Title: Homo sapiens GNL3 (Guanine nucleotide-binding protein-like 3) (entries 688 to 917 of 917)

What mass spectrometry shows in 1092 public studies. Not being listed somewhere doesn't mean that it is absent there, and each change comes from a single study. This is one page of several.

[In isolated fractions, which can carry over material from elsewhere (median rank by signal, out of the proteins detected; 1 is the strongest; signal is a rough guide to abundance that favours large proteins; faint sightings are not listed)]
- L363 cells, cell surface [no. 880 of 3000 (1 study)]
- LNCaP cells, extracellular vesicles [no. 1100 of 3800 (1 study)]
- LAPC-4 cells, extracellular vesicles [no. 1700 of 5600 (1 study)]

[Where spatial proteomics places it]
- nucleus [U2OS cells, NCI-H1975 cells, NCI-H2009 cells, NCI-H727 cells, SGBS adipocytes, SGBS preadipocytes, iNeurons, CFBE41o- cells]
- nucleus, including nucleolus [HCC827 cells, MCF7 cells, NCI-H322 cells, U251 cells]

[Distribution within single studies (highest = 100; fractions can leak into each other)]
- hepatic stellate cells 100, liver sinusoidal endothelial cells 92, hepatocytes 53, Kupffer cells 23
- induced pluripotent stem cells 100, embryoid bodies 79, foreskin fibroblasts 49
- HL-60 cells 100, PLB-985 cells 96, Kasumi-1 cells 95, ME-1 cells 89, down to SET-2 cells 28
- A375 cells 100, G-361 cells 84, SK-MEL-3 cells 60, RPMI-7951 cells 46, down to SK-MEL-1 cells 38
- KYSE-270 cells 100, SU.86.86 cells 71, TT cells 41, COR-L24 cells 16
- embryonic stem cells 100, 2102Ep cells 98, foreskin fibroblasts 41
- PNT2 cells membranes 100, SK-BR-3 cells membranes 64, Caco-2 cells membranes 20
- induced pluripotent stem cells 100, HUVEC 34, iPSC-derived endothelial cells 28
- HCT116 cells 100, HEK293T cells 76, U2OS cells 42, RPE1 cells 39
- HLE cells 100, HepG2 cells 81, HuH-6 cells 79, HuH-1 cells 73, down to SNU-387 cells 29
- BLM cells 100, SK-MEL-147 cells 87, LPS141 cells 70, SK-MEL-2 cells 70, down to MCF7 cells 43
- MIA PaCa-2 cells 100, Panc 10.05 cells 88, PANC-1 cells 65, AsPC-1 cells 62, down to SW1990 cells 48
- LNCaP cells 100, A549 cells 56, RKO cells 53, HepG2 cells 46, down to GAMG cells 10
- HLE cells 100, HepG2 cells 80, Huh-6 cells 78, HuH-1 cells 74, down to SNU-387 cells 29
- GIN28 cells 100, GIN8 cells 70, astrocytes 62, GIN31 cells 39
- ES-2 cells 100, IGROV1 cells 84, A2780 cells 64, OVSAHO cells 60, down to KURAMOCHI cells 36
- K562 cells 100, MOLM-16 cells 57, NOMO-1 cells 45
- MCF10A cells 100, BT-549 cells 81, MDA-MB-231 cells 46
- fractions of HEK293T cells: microsomes 100, REEP5-positive ER membrane vesicles 43, whole 32
- fractions of HEK293T cells: microsomes 100, SEC61b-positive ER membrane vesicles 54, whole 35

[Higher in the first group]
- CR-1-31-B (10 nM, 36 h) vs DMSO — BRAF-inhibitor-resistant human A375R melanoma cells selected with PLX4032 — 1.6× (n=4)
- EBV infection (2 days) vs uninfected — primary B cells isolated from human peripheral blood and cultured — 1.8× (n=3)
- EBV infection (4 days) vs uninfected — primary B cells isolated from human peripheral blood and cultured — 1.8× (n=3)
- EBV infection (7 days) vs uninfected — primary B cells isolated from human peripheral blood and cultured — 1.6× (n=3)
- EBV infection (14 days) vs uninfected — primary B cells isolated from human peripheral blood and cultured — 1.5× (n=3)
- EBV infection (28 days) vs uninfected — primary B cells isolated from human peripheral blood and cultured — 1.5× (n=3)
- triple-negative breast tumor vs matched adjacent non-tumor tissue — surgically resected breast tissue from patients with triple-negative breast cancer — 1.8× (n=9)
- DZNep vs vehicle, SARS-CoV infected — primary normal human bronchial epithelial cells (NHBE) grown in culture — 1.5× (n=6)
- DZNep vs vehicle, SARS-CoV-2 infected — primary normal human bronchial epithelial cells (NHBE) grown in culture — 1.6× (n=6)
- ancestral SARS-CoV-2 (7 days) vs UV-inactivated ancestral virus — human Calu-3 lung adenocarcinoma cells — 1.3× (n=3)
- ancestral SARS-CoV-2 (7 days) vs not infected — human Calu-3 lung adenocarcinoma cells — 1.3× (n=3)
- alpha variant SARS-CoV-2 (7 days) vs not infected — human Calu-3 lung adenocarcinoma cells — 1.4× (n=3)
- anti-CD3/CD28 activation (12 h) vs unstimulated — human CD4+ T cells isolated from peripheral blood — 3.2× (n=3)
- 48 h after BCR stimulation vs before stimulation — primary chronic lymphocytic leukemia B cells from peripheral blood of patients, cultured ex vivo — 5.6× (n=6)
- 96 h after BCR stimulation vs before stimulation — primary chronic lymphocytic leukemia B cells from peripheral blood of patients, cultured ex vivo — 2.7× (n=6)
- colon tumour vs non-tumour mucosa — extracellular vesicles isolated from the interstitium of human colon tissue — 3.6× (n=10)
- primary colorectal cancer tumour vs normal colon tissue — formalin-fixed paraffin-embedded tissue from colorectal cancer patients — 1.6× (n=16)
- primary colorectal carcinoma vs normal adjacent mucosa — colon tissue of patients with metastatic colorectal cancer — 3.2× (n=4)
- colorectal cancer tumor vs adjacent normal tissue — colon tissue from colorectal cancer patients — 2.5× (n=45)
- conversion into adipocyte-like cells vs non-converted fibroblasts — normal human dermal fibroblasts cultured in vitro — 2.7× (n=6)
- MLN4924 vs DMSO in complete medium — human HEK293T cells — 1.9× (n=4)
- narciclasine (24 h) vs DMSO — human HMC3 microglial cells — 1.7× (n=3)
- 25 µM mitragynine (24 h) vs DMSO vehicle — human HT-29 colorectal adenocarcinoma cells — 2× (n=5)
- 50 µM mitragynine (24 h) vs DMSO vehicle — human HT-29 colorectal adenocarcinoma cells — 2.7× (n=5)
- ATG12 knockout vs wild type — day-12 induced neurons derived from human H9 embryonic stem cells — 1.6× (n=3)
- iPSC 201B7 vs parental dermal fibroblasts — human induced pluripotent stem cells 201B7 vs human dermal fibroblasts HDF1388 in culture — 3.8× (n=3)
- hepatocellular carcinoma tumor vs adjacent non-tumor tissue — liver tissue from patients with hepatocellular carcinoma — 3.4× (n=124)
- hepatocellular carcinoma tumor vs adjacent non-tumorous liver — immune cell-depleted cell pellets (tumor, hepatocyte and stromal cells) from liver tissue of patients with hepatocellular carcinoma — 2.8× (n=29)
- LNCaP prostate cancer cells vs benign RWPE-1 cells, both in MEM — human LNCaP prostate cancer cells vs human RWPE-1 benign prostate epithelial cells — 2.2× (n=3)
- compound T (48 h) vs DMSO — human LNCaP cells — 1.9× (n=3)
- TGF-β1 vs untreated — conditioned medium of human LX-2 hepatic stellate cell line — 1.5× (n=4)
- classical Hodgkin lymphoma cells vs germinal centre B cells — laser-microdissected cells from FFPE lymph node tissue of a patient with composite lymphoma — 3× (n=4, technical repeats)
- classical Hodgkin lymphoma cells vs small lymphocytic lymphoma cells — laser-microdissected cells from FFPE lymph node tissue of a patient with composite lymphoma — 2.4× (n=4, technical repeats)
- stimulation (anti-CD3/CD28, IL-12, IL-18, 18 h) vs IL-2 only — IL-2 expanded human MAIT cells isolated from blood and cultured — 1.9× (n=4)
- CPYPP (10 µM, 24 h) vs untreated — human MDA-MB-435 cells — 1.6× (n=2)
- JPH203 vs untreated — human MIA PaCa-2 pancreatic cancer cells — 1.3× (n=3)
- DNMT3L knockout vs wild type — chromatin-enriched fraction of human H9 naive pluripotent stem cells — 1.5× (n=3)
- PRLX-93936 (500 nM, 10 h) vs DMSO — human PANC-1 pancreatic cancer cells — 1.9× (n=3)
- 12 h after enzymatic dissociation vs undissociated monolayer — human induced pluripotent stem cell-derived retinal pigment epithelium monolayers — 1.5× (n=3)
- 48 h after enzymatic dissociation vs undissociated monolayer — human induced pluripotent stem cell-derived retinal pigment epithelium monolayers — 1.5× (n=3)
- 10 µM TBBPA vs DMSO (8 days) — in vitro differentiated human SGBS adipocytes — 2.7× (n=4)
- 10 µM TCBPA vs DMSO (8 days) — in vitro differentiated human SGBS adipocytes — 1.8× (n=4)
- 2 days after wounding vs 1 day after wounding — full-thickness skin biopsies from leg wounds of healthy older adults — 1.3× (n=14)
- chronic vs acute stimulation at day 6 — in vitro stimulated primary human T cells — 3.4× (n=3)
- chronic vs acute stimulation at day 8 — in vitro stimulated primary human T cells — 3.8× (n=3)
- 20 nm ammonium gold nanoparticles (15 µg/mL, 24 h) vs untreated — undifferentiated human THP-1 monocytic cells — 1.6× (n=3)
- 32 °C vs 37 °C in non-silencing control cells — human U-2 OS osteosarcoma cells — 1.7× (n=4)
- TNF plus Smac mimetic plus IDN-6556 (7 h) vs untreated — culture supernatant of human U937 cells — 2.1× (n=4)
- TBXT-inhibiting DARPin D4 vs control DARPin E3_5, both with non-targeting sgRNA — human UM-Chor1 chordoma cells expressing Cas9 — 1.6× (n=3)
- TBXT-inhibiting DARPin D4 vs control DARPin E3_5, both with IGFBP3 knockout — human UM-Chor1 chordoma cells expressing Cas9 — 1.5× (n=3)

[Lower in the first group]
- 6-thioguanine vs untreated, in parental cells — human A375 melanoma cells — 5.1× (n=3, technical repeats)
- riboflavin-deficient vs 1 µM riboflavin medium, 144 h — human A375 melanoma cells — 1.6× (n=5)
- osteogenic induction for 14 days vs growth medium (day 0), mock control cells — human ASC/TERT1 adipose-derived mesenchymal stem cells carrying an empty vector — 1.7× (n=3)
- osteogenic induction for 14 days vs growth medium (day 0), control shRNA cells — human ASC/TERT1 adipose-derived mesenchymal stem cells carrying a control shRNA vector — 1.6× (n=3)
- 24 h after induction vs uninduced, both DMSO vehicle — chromatin fraction of human BLaER1 cells — 1.9× (n=3)
- hESC-macrophage engraftment vs no macrophages, day 3 — engineered cardiac microtissues from human embryonic stem cell-derived cardiomyocytes and fibroblasts — 1.6× (n=7)
- day 25 vs day 0 of differentiation — human cerebral organoids derived from stem cells — 1.5× (n=4)
- day 43 vs day 0 of differentiation — human cerebral organoids derived from stem cells — 2.2× (n=4)
- day 70 vs day 0 of differentiation — human cerebral organoids derived from stem cells — 2.7× (n=4)
- day 120 vs day 0 of differentiation — human cerebral organoids derived from stem cells — 2.6× (n=4)
- cortical organoids (IDMA medium) vs undifferentiated iPSCs — 10-week cortical organoids differentiated from human induced pluripotent stem cells vs human induced pluripotent stem cells (UCLiOO017-A-1 line) — 5.5× (n=3)
- cortical organoids (BrainPhys medium) vs undifferentiated iPSCs — 10-week cortical organoids differentiated from human induced pluripotent stem cells vs human induced pluripotent stem cells (UCLiOO017-A-1 line) — 10× (n=3)
- embryoid body differentiation vs undifferentiated stem cells — embryoid bodies differentiated from human HS980 embryonic stem cells vs human HS980 embryonic stem cells — 1.5× (n=3)
- doxycycline-induced EWSR1-FLI1 knockdown vs untreated — human EW-7 Ewing sarcoma cells with doxycycline-inducible EWSR1-FLI1 shRNA — 1.7× (n=3)
- YRDC knockdown vs control knockdown, both in high threonine medium — human GSC456 glioblastoma stem cells — 1.5× (n=4)
- chloroquine vs untreated, both DDI2 knockout — human Hap1 cells — 1.5× (n=2)
- gefitinib-resistant HCC827/GR vs parental HCC827 — human HCC827 lung adenocarcinoma cells — 1.5× (n=3)
- Httex1 72Q-GFP vs GFP alone — urea-soluble insoluble fraction of human HEK293 cells transfected with huntingtin exon 1 constructs — 1.7× (n=3)
- E326K GCase overexpression vs empty vector — human Flp-In T-REx HEK293 cells inducibly expressing V5-FLAG-tagged GCase or empty vector — 1.3× (n=2)
- chronic heat stress 39 °C for 4 days vs 37 °C, wild type — human HEK293T cells — 2.6× (n=3)
- chronic heat stress 39 °C for 4 days vs 37 °C, Hsp90α knockout — human HEK293T cells — 2.9× (n=3)
- chronic heat stress 39 °C for 1 day vs 37 °C, Hsp90β knockout — human HEK293T cells — 1.6× (n=3)
- chronic heat stress 39 °C for 4 days vs 37 °C, Hsp90β knockout — human HEK293T cells — 2.8× (n=3)
- cysteine-free medium vs complete medium (24 h) — human HEK293T cells — 1.9× (n=4)
- 14 days on 2D polystyrene vs day 0 — CD34-positive hematopoietic stem cells from mobilized peripheral blood of healthy donors, expanded in vitro — 1.7× (n=4)
- 14 days on 3D PDMS scaffolds vs day 0 — CD34-positive hematopoietic stem cells from mobilized peripheral blood of healthy donors, expanded in vitro — 1.7× (n=4)
- day 11 vs day 7 of culture — human hematopoietic stem cells cultured ex vivo — 1.7× (n=4)
- simvastatin (25 µM, 48 h) vs vehicle control — human HepG2 cells — 3.7× (n=3, technical repeats)
- MVA infection (12 h) vs mock-infected — human HFFF-TERT telomerase-immortalised foreskin fibroblasts — 1.4× (n=2)
- MVA infection (18 h) vs mock-infected — human HFFF-TERT telomerase-immortalised foreskin fibroblasts — 1.6× (n=2)
- miR-940 overexpression vs control pre-miR transfection — human HT-1080 fibrosarcoma cells — 1.8× (n=4)
- ionizing radiation-induced senescence vs proliferating cells — human hTERT RPE-1 retinal pigment epithelial cells — 2× (n=4)
- day 7 vs day 0 of differentiation — human imBMEP-A immortalized bone marrow erythroid progenitor cells — 6.6× (n=8)
- Inflachromene (5 days) vs untreated — proliferative early-passage human IMR90 lung fibroblasts — 2.2× (n=3)
- induced hepatocytes vs iPSCs, both control — induced hepatocytes differentiated from human iPSCs in culture vs human induced pluripotent stem cells — 2.1× (n=5)
- Ngn2-induced neurons (18 days) vs hiPSCs — human hiPSC-derived Ngn2-induced neurons vs human hiPSCs — 3.7× (n=2)
- differentiation time point 10 vs time point 1 — human iPSC-derived NGN2-induced glutamatergic neurons — 3.3× (n=2)
- day 1 vs day 0 of neuronal differentiation — H9 human embryonic stem cells differentiating into induced neurons by NGN2 induction — 1.7× (n=2)
- day 2 vs day 0 of neuronal differentiation — H9 human embryonic stem cells differentiating into induced neurons by NGN2 induction — 2.4× (n=2)
- day 4 vs day 0 of neuronal differentiation — H9 human embryonic stem cells differentiating into induced neurons by NGN2 induction — 2.5× (n=2)
- day 6 vs day 0 of neuronal differentiation — H9 human embryonic stem cells differentiating into induced neurons by NGN2 induction — 3.1× (n=2); this study has 3 more such comparisons
- 9 days of differentiation vs undifferentiated iPSCs — human iPSC-derived NGN2-induced glial-free excitatory neurons (igNeurons) differentiated from iPSCs — 4.7× (n=3)
- day 40 neurons vs undifferentiated iPSCs — human iPSC-derived NGN2-induced glial-free excitatory neurons (igNeurons) differentiated from iPSCs — 9.5× (n=3)
- day 7 of neuronal induction vs undifferentiated iPSCs — human iPSC-derived cells carrying doxycycline-inducible NGN2, cultured feeder-free — 2.4× (n=3)
- day 14 of neuronal induction vs undifferentiated iPSCs — human iPSC-derived cells carrying doxycycline-inducible NGN2, cultured feeder-free — 2.4× (n=3)
- day 60 vs day 5 of maturation, cTnC D65A mutant — human iPSC-derived cardiomyocytes — 2× (n=3)
- iPSC-derived endothelial cells (day 21) vs undifferentiated iPSCs — human iPSC-derived endothelial cells vs human induced pluripotent stem cells — 2.9× (n=3)
- day 17 of differentiation vs day 0 — human induced pluripotent stem cells differentiated into keratinocytes in culture — 3.7× (n=5)
- day 7 of neuronal differentiation vs undifferentiated iPSCs — human KOLF2.1J iPSCs differentiated into neurons in culture — 2.3× (n=5)
- day 10 of neuronal differentiation vs undifferentiated iPSCs — human KOLF2.1J iPSCs differentiated into neurons in culture — 3.6× (n=5)
- day 14 of neuronal differentiation vs undifferentiated iPSCs — human KOLF2.1J iPSCs differentiated into neurons in culture — 4.4× (n=5)
- day 21 of neuronal differentiation vs undifferentiated iPSCs — human KOLF2.1J iPSCs differentiated into neurons in culture — 4.4× (n=5)
- day 28 of neuronal differentiation vs undifferentiated iPSCs — human KOLF2.1J iPSCs differentiated into neurons in culture — 5× (n=5)
- day 1 vs day 0 of doxycycline-induced NGN3 differentiation — human NGN3-inducible iPSC-derived neurons (NGN3m line) differentiated in culture — 1.7× (n=3)
- day 3 vs day 0 of doxycycline-induced NGN3 differentiation — human NGN3-inducible iPSC-derived neurons (NGN3m line) differentiated in culture — 1.8× (n=3)
- day 5 vs day 0 of doxycycline-induced NGN3 differentiation — human NGN3-inducible iPSC-derived neurons (NGN3m line) differentiated in culture — 1.6× (n=3)
- day 9 of differentiation vs day 0 iPSCs — human Ff-I01 iPSCs differentiated into hepatocyte-like cells in 2D culture — 1.4× (n=3)
- day 11 of differentiation vs day 0 iPSCs — human Ff-I01 iPSCs differentiated into hepatocyte-like cells in 2D culture — 1.4× (n=3)
- day 13 of differentiation vs day 0 iPSCs — human Ff-I01 iPSCs differentiated into hepatocyte-like cells in 2D culture — 1.3× (n=3)
- day 21 of differentiation vs day 0 iPSCs — human Ff-I01 iPSCs differentiated into hepatocyte-like cells in 2D culture — 1.6× (n=3)
- apical-out suspension culture vs Matrigel culture, both in differentiation medium for 6 days — human jejunal enteroids derived from adult stem cells — 3.8× (n=4)
- heat shock (0 h recovery) vs mock shock — NP-40-soluble proteins of human K562 cells — 1.7× (n=3)
- heat shock (1 h recovery) vs mock shock — NP-40-soluble proteins of human K562 cells — 1.5× (n=3)
- heat shock (2 h recovery) vs mock shock — NP-40-soluble proteins of human K562 cells — 1.6× (n=3)
- MYLIP knockdown vs non-targeting control — lysosomes isolated by Lyso-IP from human K562 CRISPRi cells (total lysosomal extract) — 1.5× (n=3)
- ATP6V1E1 knockdown vs non-targeting control — lysosomes isolated by Lyso-IP from human K562 CRISPRi cells (total lysosomal extract) — 4.9× (n=3)
- 10 nM R1881 vs ethanol vehicle — human LNCaP cells grown in charcoal-stripped serum medium — 1.6× (n=3)
- day 15 of differentiation vs day 0, wild type — human LUHMES cells differentiated towards neurons in culture — 4.6× (n=3)
- TGF-β1 (10 days) vs untreated — human MCF10A cells — 1.5× (n=2)
- fixed for 24 h (1) vs fresh — single human MDA cells — 1.5× (n=19)
- cisplatin-resistant vs cisplatin-sensitive — human MDA-MB-231 triple-negative breast cancer cells — 1.9× (n=3)
- palbociclib (7 days) vs DMSO, in serum-containing medium — human MDA-MB-231 breast cancer cells — 2.1× (n=2)
- palbociclib (7 days) vs DMSO, serum-free medium for the last 24 h — human MDA-MB-231 breast cancer cells — 1.6× (n=3)
- Melbourne Medium vs conventional DMEM, both in 2D culture — human MDA-MB-231 breast cancer cells — 1.9× (n=4)
- actinomycin D (18 h) vs untreated — human MDA-MB-231 breast cancer cells — 3.8× (n=5)
- BMH-21 (18 h) vs untreated — human MDA-MB-231 breast cancer cells — 2.3× (n=5)
- MDA-MB-231 triple-negative breast cancer cells vs non-tumorigenic MCF-10A cells — human MDA-MB-231 breast cancer cells vs human MCF-10A breast epithelial cells — 2.2× (n=9)
- radioresistant vs parental (radiosensitive) — human MDA-MB-231 triple-negative breast cancer cells — 2.2× (n=3)
- IGF1 supplementation vs none, day 8 of differentiation — primary human myotubes differentiated in culture from skeletal muscle myoblasts in serum-free medium — 1.7× (n=4)
- neural progenitor cells vs pluripotent stem cells — neural progenitor cells differentiated from human induced pluripotent stem cells vs human induced pluripotent stem cells — 2.5× (n=6)
- day 21 neural stem cells vs day 0 iPSCs — 3D neural stem cell spheroids derived from human SBAD2 iPSCs by neural induction vs human SBAD2 induced pluripotent stem cells — 3.8× (n=5)
- wheldone (1 µM, 24 h) vs DMSO — human OV231 ovarian cancer cells — 1.5× (n=3)
- MEK inhibitor (72 h) vs DMSO — human high-grade serous ovarian cancer cells — 1.6× (n=3)
- RMC-7977 (168 h) vs DMSO — human PANC-1 pancreatic cancer cells — 1.5× (n=3)
- 5 uM brequinar (24 h) vs DMSO — human PaTu-8902 pancreatic cancer cells — 2× (n=3)
- 500 nM brequinar (7 days) vs DMSO — human PaTu-8902 pancreatic cancer cells — 1.8× (n=3)
- 5 uM brequinar (7 days) vs DMSO — human PaTu-8902 pancreatic cancer cells — 3.7× (n=3)
- 5 uM brequinar (24 h) vs DMSO — human PaTu-8988T pancreatic cancer cells — 2.2× (n=3)
- PC3 prostate cancer cells vs benign RWPE-1 cells, both in MEM — human PC3 prostate cancer cells vs human RWPE-1 benign prostate epithelial cells — 1.6× (n=3)
- STAU1 knockdown vs control — human RD embryonal rhabdomyosarcoma cells — 1.5× (n=3)
- day 3 vs day 0 of neuronal induction, 2D culture — human ReNcell neural stem cells differentiated into neurons — 1.8× (n=2)
- day 8 vs day 0 of neuronal induction, 2D culture — human ReNcell neural stem cells differentiated into neurons — 2.1× (n=2)
- day 18 vs day 0 of neuronal induction, 2D culture — human ReNcell neural stem cells differentiated into neurons — 1.8× (n=2)
- day 3 vs day 0 of neuronal induction, 3D culture — human ReNcell neural stem cells differentiated into neurons — 1.6× (n=2)
- palbociclib alone (enlarged) vs palbociclib plus Torin1 for 6 days — human RPE1 cells arrested in G1 with palbociclib — 1.5× (n=3)
- 6 h recovery vs no recovery after 1.75 mM formaldehyde, wild type — DNA-cross-linked proteins purified (PxP) from human RPE1 cells — 3.6× (n=3)
- 6 h recovery vs no recovery after 1.75 mM formaldehyde, CSB knockout — DNA-cross-linked proteins purified (PxP) from human RPE1 cells — 3.5× (n=3)
- CTCF degradation by IAA (48 h) vs untreated — human SEM B-cell acute lymphoblastic leukemia cells carrying an auxin-inducible degron on CTCF — 1.4× (n=3)
- retinoic acid (7 days) vs vehicle — human SH-SY5Y neuroblastoma cells — 1.8× (n=3)
- differentiated vs undifferentiated, wild type — human SH-SY5Y neuroblastoma cells — 1.9× (n=3)
- retinoic acid in 10% FBS for 6 days vs undifferentiated — human SH-SY5Y neuroblastoma cells — 1.8× (n=3)
- retinoic acid in 3% FBS for 6 days vs undifferentiated — human SH-SY5Y neuroblastoma cells — 2× (n=3)
- retinoic acid then retinoic acid plus TPA in 3% FBS for 6 days vs undifferentiated — human SH-SY5Y neuroblastoma cells — 1.7× (n=3)
- 8 days vs 0 min of differentiation — human pluripotent stem cells differentiating into cerebral organoids — 1.3× (n=4)
- oxaliplatin vs untreated, both with scramble siRNA — human SW620 colorectal cancer cells — 34× (n=3)
- oxaliplatin vs untreated, both with OGT knockdown — human SW620 colorectal cancer cells — 45× (n=3)
- PMA-differentiated M0 macrophages vs undifferentiated THP-1 monocytes — PMA-differentiated human THP-1 macrophages vs human THP-1 cells — 2× (n=3)
- 2% DMSO vs N2B27 medium without DMSO — human naive pluripotent stem cells differentiated in 2D culture toward trophectoderm — 1.6×
- prostratin vs untreated — human U1 promonocytic cells latently infected with HIV-1 — 1.3× (n=3)
- DON vs untreated — human U1 promonocytic cells latently infected with HIV-1 — 2.1× (n=3)
- DON plus prostratin vs untreated — human U1 promonocytic cells latently infected with HIV-1 — 2.2× (n=3)
- temozolomide for 6 days vs untreated — human U251 glioblastoma cells under continuous temozolomide treatment — 1.7× (n=5)
- DON vs untreated — human U937 promonocytic cells — 2.3× (n=3)
- DON plus prostratin vs untreated — human U937 promonocytic cells — 2.2× (n=3)
- 1 nM R1881 for 14 h vs DMSO — human VCaP prostate cancer cells after 2 days in hormone-deprived medium — 1.7× (n=3)
- 1 nM R1881 for 28 h vs DMSO — human VCaP prostate cancer cells after 2 days in hormone-deprived medium — 1.9× (n=3)

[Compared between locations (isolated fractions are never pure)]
- embryonal carcinoma cells vs foreskin fibroblasts — Homo sapiens — 2.6× higher (n=3)
- immune-enriched vs tumor-enriched cellular neighborhood — archival FFPE triple-negative breast cancer tissue, laser-microdissected cellular neighborhoods — 1.5× lower (n=4)
- nucleus vs cytosol, resting cells — Homo sapiens CD4+ T cells — 3.1× higher (n=3)
- nucleus vs cytoplasm in mock-infected cells — Homo sapiens cultured cells — 38× higher (n=4)
- embryonic stem cells vs foreskin fibroblasts — Homo sapiens — 2.5× higher (n=3)
- FOXJ1-positive vs FOXJ1-negative epithelium — laser-microdissected epithelial cells from human fallopian tube lesions and high-grade serous carcinoma — 2.1× lower (n=25)
- fibroblasts vs embryonic stem cells — Homo sapiens — 1.6× lower (n=3)
- fibroblasts vs iPSCs — Homo sapiens — 2× lower (n=3)
- foreskin fibroblasts vs H9 embryonic stem cells — Homo sapiens — 1.5× lower (n=3)
- foreskin fibroblasts vs HS980 embryonic stem cells — Homo sapiens — 1.5× lower (n=3)
- nuclear vs cytoplasmic fraction, mock-infected — Homo sapiens foreskin fibroblasts — 110× higher (n=3)
- nuclear fraction vs cytoplasmic fraction — Homo sapiens HEK293F cells — 4.2× higher (n=4)
- microsomes vs cell lysate — human HEK293T cells expressing cleavable epitope-tagged REEP5 — 2.8× higher (n=3)
- microsomes vs cell lysate — human HEK293T cells expressing cleavable epitope-tagged SEC61b — 2.9× higher (n=3)
- HepG2 cells vs PH5CH hepatocytes — Homo sapiens — 1.5× higher (n=3)
- HLE cells vs PH5CH hepatocytes — Homo sapiens — 1.6× higher (n=3)
- Huh-7 Lunet hepatoma cells vs HEK293 cells — Homo sapiens — quantified only in HEK293 (n=4)
- HUVECs vs iPSCs — Homo sapiens — 2.6× lower (n=3)
- hiPS cells vs HEK293 cells, both carrying inducible KRAB-dCas9 — Homo sapiens — 1.6× lower (n=3)
- neurites vs somata, wild-type ZNF804A — Homo sapiens iPSC-derived cortical neurons — 2.9× lower (n=5)
- KURAMOCHI vs OVSAHO cells — Homo sapiens — 1.7× lower (n=6)
- CD44-negative GLAST-negative oligodendrocyte-like cells vs CD44-positive GLAST-positive astrocyte-like cells — sorted cells of the IDH1-mutant astrocytoma-derived line LGG275 after growth factor withdrawal — 1.6× higher (n=3)
- liver sinusoidal endothelial cells vs hepatocytes — Homo sapiens — 1.7× higher (n=3)
- MCF-7 vs HEK293 cells — Homo sapiens — 1.5× lower (n=3)
- MoVes vs small EVs — extracellular vesicles from human MDA-MB-231 breast cancer cells — 2× lower (n=3)
- hSYN1::dTomato+ neurons vs SOX2::EGFP+ progenitors at day 40 — Homo sapiens — 1.4× lower (n=3)
- hSYN1::dTomato+ neurons vs SOX2::EGFP+ progenitors at day 60 — Homo sapiens — 1.3× lower (n=3)
- islets vs exocrine tissue, non-pregnant — Homo sapiens — 1.6× lower (n=6)
- SCC-25 cells vs HSC-6 cells — Homo sapiens — 1.8× lower (n=3)
- small membrane-bound remnants vs cell lysate — human SW480 colorectal cancer cells — quantified only in SW480 lysate (n=3)
- small membrane-bound remnants vs cell lysate — human SW620 colorectal cancer cells — quantified only in SW620 lysate (n=3)

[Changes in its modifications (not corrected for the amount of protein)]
- K108 acetylation (Q9BVP2): HDAC3 knockout with catalytically inactive HDAC3 vs wild type — human HAP1 cells — 1.8× higher (n=3)
- K128 acetylation (Q9BVP2): HDAC3 knockout with catalytically inactive HDAC3 vs wild type — human HAP1 cells — 2.1× higher (n=3)
- K135 acetylation (Q9BVP2): HDAC3 knockout with catalytically inactive HDAC3 vs wild type — human HAP1 cells — 2× higher (n=3)
- K242 acetylation (Q9BVP2): HDAC3 knockout with catalytically inactive HDAC3 vs wild type — human HAP1 cells — 1.9× higher (n=3)
- K253 acetylation (Q9BVP2): HDAC3 knockout with catalytically inactive HDAC3 vs wild type — human HAP1 cells — 1.7× higher (n=3)
- K253 ubiquitination (diGly remnant on lysine) (Q9BVP2): CCNF knockout vs wild type — human SH-SY5Y cells — 1.5× higher (n=4)
- K57 acetylation (Q9BVP2): HDAC3 knockout with catalytically inactive HDAC3 vs wild type — human HAP1 cells — 1.7× higher (n=3)
- K79 acetylation (Q9BVP2): HDAC3 knockout with catalytically inactive HDAC3 vs wild type — human HAP1 cells — 1.6× higher (n=3)